# Danio rerio Mitochondrial import inner membrane translocase subunit Tim10 (timm10)

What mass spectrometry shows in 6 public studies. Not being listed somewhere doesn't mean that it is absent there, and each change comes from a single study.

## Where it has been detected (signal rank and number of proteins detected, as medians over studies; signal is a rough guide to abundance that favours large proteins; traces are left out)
  liver [#400 of 5200 (1 study)]
  larval trunk [#1100 of 5700 (1 study)]
  retina [#540 of 1300 (1 study)]
  embryo [#1200 of 3800 (1 study)]
  ventricle [#1400 of 5000 (1 study)]
  atrium [#1700 of 5300 (1 study)]
  sperm [#2600 of 4700 (1 study)]